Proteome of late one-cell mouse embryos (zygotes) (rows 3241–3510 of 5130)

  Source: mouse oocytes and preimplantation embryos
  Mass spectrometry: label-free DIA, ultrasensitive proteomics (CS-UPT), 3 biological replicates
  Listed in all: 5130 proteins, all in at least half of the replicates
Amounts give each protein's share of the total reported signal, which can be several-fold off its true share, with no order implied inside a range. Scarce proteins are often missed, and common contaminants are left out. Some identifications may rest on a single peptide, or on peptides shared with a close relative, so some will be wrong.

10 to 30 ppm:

| Gene name | Protein |
| --- | --- |
| Aarsd1 | Alanyl-tRNA editing protein Aarsd1 |
| Abhd5 | 1-acylglycerol-3-phosphate O-acyltransferase ABHD5 |
| Acd | Adrenocortical dysplasia protein |
| Acin1 | Apoptotic chromatin condensation inducer in the nucleus |
| Actr1b | Beta-centractin |
| Adam17 | Disintegrin and metalloproteinase domain-containing protein 17 |
| Add3 | Gamma-adducin |
| Afg2a | ATPase family gene 2 protein homolog A |
| Anapc1 | Anaphase-promoting complex subunit 1 |
| Angel1 | Protein angel homolog 1 |
| Ano10 | Anoctamin-10 |
| Ap3d1 | AP-3 complex subunit delta-1 |
| Aqr | RNA helicase aquarius |
| Arf6 | ADP-ribosylation factor 6 |
| Arfgap1 | ADP-ribosylation factor GTPase-activating protein 1 |
| Arfgap2 | ADP-ribosylation factor GTPase-activating protein 2 |
| Arid1b | AT-rich interactive domain-containing protein 1B |
| Armc6 | Armadillo repeat-containing protein 6 |
| Arpc5 | Actin-related protein 2/3 complex subunit 5 |
| Atat1 | Alpha-tubulin N-acetyltransferase 1 |
| Atp5pf | ATP synthase peripheral stalk subunit F6, mitochondrial |
| Atp9a | Probable phospholipid-transporting ATPase IIA |
| Aurkc | Aurora kinase C |
| Bcl2l11 | Bcl-2-like protein 11 |
| Bmal1 | Basic helix-loop-helix ARNT-like protein 1 |
| Bora | Protein aurora borealis |
| Brat1 | Integrator complex assembly factor BRAT1 |
| Brcc3 | Lys-63-specific deubiquitinase BRCC36 |
| Brd2 | Bromodomain-containing protein 2 |
| Btbd1 | BTB/POZ domain-containing protein 1 |
| Btf3 | Transcription factor BTF3 |
| Capn7 | Calpain-7 |
| Caprin2 | Caprin-2 |
| Ccar1 | Cell division cycle and apoptosis regulator protein 1 |
| Cenpa | Histone H3-like centromeric protein A |
| Cenph | Centromere protein H |
| Cep164 | Centrosomal protein of 164 kDa |
| Cep170b | Centrosomal protein of 170 kDa protein B |
| Cetn2 | Centrin-2 |
| Chid1 | Chitinase domain-containing protein 1 |
| Cldn15 | Claudin-15 |
| Cog2 | Conserved oligomeric Golgi complex subunit 2 |
| Cox7a2 | Cytochrome c oxidase subunit 7A2, mitochondrial |
| Csk | Tyrosine-protein kinase CSK |
| Csnk1e | Casein kinase I isoform epsilon |
| Cstf3 | Cleavage stimulation factor subunit 3 |
| Cuta | Protein CutA |
| Cux1 | Homeobox protein cut-like 1 |
| Cxadr | Coxsackievirus and adenovirus receptor homolog |
| Cyb5r1 | NADH-cytochrome b5 reductase 1 |
| Dazap1 | DAZ-associated protein 1 |
| Dcaf6 | DDB1- and CUL4-associated factor 6 |
| Dctn6 | Dynactin subunit 6 |
| Ddx10 | Probable ATP-dependent RNA helicase DDX10 |
| Ddx21 | Nucleolar RNA helicase 2 |
| Decr1 | 2,4-dienoyl-CoA reductase [(3E)-enoyl-CoA-producing], mitochondrial |
| Dph7 | Diphthine methyltransferase |
| Dusp14 | Dual specificity protein phosphatase 14 |
| Dym | Dymeclin |
| Ect2 | Protein ECT2 |
| Edrf1 | Erythroid differentiation-related factor 1 |
| Eed | Polycomb protein EED |
| Eif3m | Eukaryotic translation initiation factor 3 subunit M |
| Ell | RNA polymerase II elongation factor ELL |
| Elmo1 | Engulfment and cell motility protein 1 |
| Entpd2 | Ectonucleoside triphosphate diphosphohydrolase 2 |
| Eps8l3 | Epidermal growth factor receptor kinase substrate 8-like protein 3 |
| Erich5 | Glutamate-rich protein 5 |
| Erp44 | Endoplasmic reticulum resident protein 44 |
| Espl1 | Separin |
| Faim | Fas apoptotic inhibitory molecule 1 |
| Fam117a | Protein FAM117A |
| Fam118a | Protein FAM118A |
| Fam118b | Protein FAM118B |
| Fam136a | Protein FAM136A |
| Fam241b | Protein FAM241B |
| Fastkd5 | FAST kinase domain-containing protein 5, mitochondrial |
| Flot2 | Flotillin-2 |
| Foxo3 | Forkhead box protein O3 |
| Frmd8 | FERM domain-containing protein 8 |
| G3bp1 | Ras GTPase-activating protein-binding protein 1 |
| Galnt1 | Polypeptide N-acetylgalactosaminyltransferase 1 |
| Gdap1 | Ganglioside-induced differentiation-associated protein 1 |
| Gdap2 | Ganglioside-induced differentiation-associated protein 2 |
| Gja4 | Gap junction alpha-4 protein |
| Gls | Glutaminase kidney isoform, mitochondrial |
| Glt8d1 | Glycosyltransferase 8 domain-containing protein 1 |
| Gltp | Glycolipid transfer protein |
| Gmppa | Mannose-1-phosphate guanylyltransferase regulatory subunit alpha |
| Gpd1l | Glycerol-3-phosphate dehydrogenase 1-like protein |
| Grb10 | Growth factor receptor-bound protein 10 |
| Gsk3b | Glycogen synthase kinase-3 beta |
| Gstz1 | Maleylacetoacetate isomerase |
| H1-0 | Histone H1.0 |
| Haus3 | HAUS augmin-like complex subunit 3 |
| Hbs1l | HBS1-like protein |
| Hmga1 | High mobility group protein HMG-I/HMG-Y |
| Hprt1 | Hypoxanthine-guanine phosphoribosyltransferase |
| Hsf1 | Heat shock factor protein 1 |
| Hspb1 | Heat shock protein beta-1 |
| Htatip2 | Protein HTATIP2 |
| Hyi | Putative hydroxypyruvate isomerase |
| Iap | IgE-binding protein |
| Ift56 | Intraflagellar transport protein 56 |
| Isoc2a | Isochorismatase domain-containing protein 2A |
| Isy1 | Pre-mRNA-splicing factor ISY1 homolog |
| Itfg1 | T-cell immunomodulatory protein |
| Kif13a | Kinesin-like protein KIF13A |
| Kif20b | Kinesin-like protein KIF20B |
| Kifbp | KIF-binding protein |
| Klhdc2 | Kelch domain-containing protein 2 |
| Lamtor3 | Ragulator complex protein LAMTOR3 |
| Larp1 | La-related protein 1 |
| Lin28a | Protein lin-28 homolog A |
| Luzp1 | Leucine zipper protein 1 |
| Madd | MAP kinase-activating death domain protein |
| Man1b1 | Endoplasmic reticulum mannosyl-oligosaccharide 1,2-alpha-mannosidase |
| Map1lc3b | Microtubule-associated protein 1 light chain 3 beta |
| Map7 | Ensconsin |
| Mcrs1 | Microspherule protein 1 |
| Mdc1 | Mediator of DNA damage checkpoint protein 1 |
| Metap1 | Methionine aminopeptidase 1 |
| Mmaa | Methylmalonic aciduria type A homolog, mitochondrial |
| Mob2 | MOB kinase activator 2 |
| Morc3 | MORC family CW-type zinc finger protein 3 |
| Mrpl12 | Large ribosomal subunit protein bL12m |
| Mrpl21 | Large ribosomal subunit protein bL21m |
| Mrpl22 | Large ribosomal subunit protein uL22m |
| Mrpl47 | Large ribosomal subunit protein uL29m |
| Mrps30 | Large ribosomal subunit protein mL65 |
| Mrtfa | Myocardin-related transcription factor A |
| Mycbp2 | E3 ubiquitin-protein ligase MYCBP2 |
| Naa25 | N-alpha-acetyltransferase 25, NatB auxiliary subunit |
| Naa38 | N-alpha-acetyltransferase 38, NatC auxiliary subunit |
| Ndrg1 | Protein NDRG1 |
| Ndufa5 | NADH dehydrogenase [ubiquinone] 1 alpha subcomplex subunit 5 |
| Ndufs6 | NADH dehydrogenase [ubiquinone] iron-sulfur protein 6, mitochondrial |
| Nek1 | Serine/threonine-protein kinase Nek1 |
| Nlrp4c | NACHT, LRR and PYD domains-containing protein 4C |
| Nop10 | H/ACA ribonucleoprotein complex subunit 3 |
| Nos1 | Nitric oxide synthase 1 |
| Nrbp1 | Nuclear receptor-binding protein |
| Nsun4 | 5-cytosine rRNA methyltransferase NSUN4 |
| Nuf2 | Kinetochore protein Nuf2 |
| Nxf1 | Nuclear RNA export factor 1 |
| Osgep | tRNA N6-adenosine threonylcarbamoyltransferase |
| Oxct2b/Oxct2a | Succinyl-CoA:3-ketoacid coenzyme A transferase 2B, mitochondrial |
| P3h1 | Prolyl 3-hydroxylase 1 |
| Pacs2 | Phosphofurin acidic cluster sorting protein 2 |
| Pacsin3 | Protein kinase C and casein kinase II substrate protein 3 |
| Palm3 | Paralemmin-3 |
| Paqr6 | Membrane progestin receptor delta |
| Pelp1 | Proline-, glutamic acid- and leucine-rich protein 1 |
| Pex12 | Peroxisome assembly protein 12 |
| Pex7 | Peroxisomal targeting signal 2 receptor |
| Phf23 | PHD finger protein 23 |
| Phf6 | PHD finger protein 6 |
| Phyhipl | Phytanoyl-CoA hydroxylase-interacting protein-like |
| Pigb | GPI alpha-1,2-mannosyltransferase 3 |
| Pigu | GPI-anchor transamidase component PIGU |
| Pkmyt1 | Membrane-associated tyrosine- and threonine-specific cdc2-inhibitory kinase |
| Plekhf2 | Pleckstrin homology domain-containing family F member 2 |
| Plk4 | Serine/threonine-protein kinase PLK4 |
| Plp2 | Proteolipid protein 2 |
| Poli | DNA polymerase iota |
| Polm | DNA-directed DNA/RNA polymerase mu |
| Polr1f | DNA-directed RNA polymerase I subunit RPA43 |
| Ppil2 | RING-type E3 ubiquitin-protein ligase PPIL2 |
| Ppp1r11 | E3 ubiquitin-protein ligase PPP1R11 |
| Ppp1r16b | Protein phosphatase 1 regulatory inhibitor subunit 16B |
| Ppp4r2 | Serine/threonine-protein phosphatase 4 regulatory subunit 2 |
| Prickle1 | Prickle-like protein 1 |
| Prkag1 | 5'-AMP-activated protein kinase subunit gamma-1 |
| Prkd1 | Serine/threonine-protein kinase D1 |
| Prpf31 | U4/U6 small nuclear ribonucleoprotein Prp31 |
| Prpf38b | Pre-mRNA-splicing factor 38B |
| Prpf40a | Pre-mRNA-processing factor 40 homolog A |
| Prss35 | Inactive serine protease 35 |
| Pstpip2 | Proline-serine-threonine phosphatase-interacting protein 2 |
| Ptbp3 | Polypyrimidine tract-binding protein 3 |
| Ptcd3 | Small ribosomal subunit protein mS39 |
| Ptp4a2 | Protein tyrosine phosphatase type IVA 2 |
| Ptpn2 | Tyrosine-protein phosphatase non-receptor type 2 |
| Ptrhd1 | Putative peptidyl-tRNA hydrolase PTRHD1 |
| Pycr2 | Pyrroline-5-carboxylate reductase 2 |
| Q8C3W1 | Uncharacterized protein C1orf198 homolog |
| Rab35 | Ras-related protein Rab-35 |
| Rabggtb | Geranylgeranyl transferase type-2 subunit beta |
| Rad50 | DNA repair protein RAD50 |
| Rad51 | DNA repair protein RAD51 homolog 1 |
| Rb1cc1 | RB1-inducible coiled-coil protein 1 |
| Rbbp5 | Retinoblastoma-binding protein 5 |
| Rbm10 | RNA-binding protein 10 |
| Rbm15 | RNA-binding protein 15 |
| Rbm22 | Pre-mRNA-splicing factor RBM22 |
| Rbm42 | RNA-binding protein 42 |
| Rcn2 | Reticulocalbin-2 |
| Rimoc1 | RAB7A-interacting MON1-CCZ1 complex subunit 1 |
| Rnf146 | E3 ubiquitin-protein ligase RNF146 |
| Rpl37a | Large ribosomal subunit protein eL43 |
| Rsu1 | Ras suppressor protein 1 |
| Rtn4ip1 | NAD(P)H oxidoreductase RTN4IP1, mitochondrial |
| Safb2 | Scaffold attachment factor B2 |
| Scaf4 | SR-related and CTD-associated factor 4 |
| Scamp1 | Secretory carrier-associated membrane protein 1 |
| Scrn2 | Secernin-2 |
| Serpinb6 | Serpin B6 |
| Sf3b5 | Splicing factor 3B subunit 5 |
| Sh2d3c | SH2 domain-containing protein 3C |
| Skt | Sickle tail protein |
| Slc12a6 | Solute carrier family 12 member 6 |
| Slc16a1 | Monocarboxylate transporter 1 |
| Slc25a17 | Peroxisomal membrane protein PMP34 |
| Slc2a1 | Solute carrier family 2, facilitated glucose transporter member 1 |
| Slc44a1 | Choline transporter-like protein 1 |
| Slc7a5 | Large neutral amino acids transporter small subunit 1 |
| Slc9a3 | Sodium/hydrogen exchanger 3 |
| Slirp | SRA stem-loop-interacting RNA-binding protein, mitochondrial |
| Smarca2 | SWI/SNF-related matrix-associated actin-dependent regulator of chromatin subfamily A member 2 |
| Smg1 | Serine/threonine-protein kinase SMG1 |
| Smpd4 | Sphingomyelin phosphodiesterase 4 |
| Snapin | SNARE-associated protein Snapin |
| Snupn | Snurportin-1 |
| Snx4 | Sorting nexin-4 |
| Spag5 | Sperm-associated antigen 5 |
| Sphk2 | Sphingosine kinase 2 |
| Spindoc | Spindlin interactor and repressor of chromatin-binding protein |
| Srek1 | Splicing regulatory glutamine/lysine-rich protein 1 |
| Srp68 | Signal recognition particle subunit SRP68 |
| Ssr3 | Translocon-associated protein subunit gamma |
| Stim1 | Stromal interaction molecule 1 |
| Strn3 | Striatin-3 |
| Stx18 | Syntaxin-18 |
| Stx6 | Syntaxin-6 |
| Sun1 | SUN domain-containing protein 1 |
| Syap1 | Synapse-associated protein 1 |
| Talpid3 | Protein TALPID3 |
| Tanc1 | Protein TANC1 |
| Tbc1d10b | TBC1 domain family member 10B |
| Tdh | L-threonine 3-dehydrogenase, mitochondrial |
| Tenm4 | Teneurin-4 |
| Thoc3 | THO complex subunit 3 |
| Ticrr | Treslin |
| Tjap1 | Tight junction-associated protein 1 |
| Tmed1 | Transmembrane emp24 domain-containing protein 1 |
| Tmem143 | Transmembrane protein 143 |
| Tpm4 | Tropomyosin alpha-4 chain |
| Trappc4 | Trafficking protein particle complex subunit 4 |
| Trim33 | E3 ubiquitin-protein ligase TRIM33 |
| Tvp23b | Golgi apparatus membrane protein TVP23 homolog B |
| Twf2 | Twinfilin-2 |
| Ube2j2 | Ubiquitin-conjugating enzyme E2 J2 |
| Ulk1 | Serine/threonine-protein kinase ULK1 |
| Umps | Uridine 5'-monophosphate synthase |
| Virma | Protein virilizer homolog |
| Vps16 | Vacuolar protein sorting-associated protein 16 homolog |
| Vps39 | Vam6/Vps39-like protein |
| Vps50 | Syndetin |
| Vps53 | Vacuolar protein sorting-associated protein 53 homolog |
| Washc5 | WASH complex subunit 5 |
| Wdr3 | WD repeat-containing protein 3 |
| Wdr43 | WD repeat-containing protein 43 |
| Wdr76 | WD repeat-containing protein 76 |
| Xrn1 | 5'-3' exoribonuclease 1 |
| Xylb | Xylulose kinase |
| Zc3h11a | Zinc finger CCCH domain-containing protein 11A |
| Zc3h12c | Probable ribonuclease ZC3H12C |
| Zc3h15 | Zinc finger CCCH domain-containing protein 15 |
| Zc3h4 | Zinc finger CCCH domain-containing protein 4 |
| Zc3hav1 | Zinc finger CCCH-type antiviral protein 1 |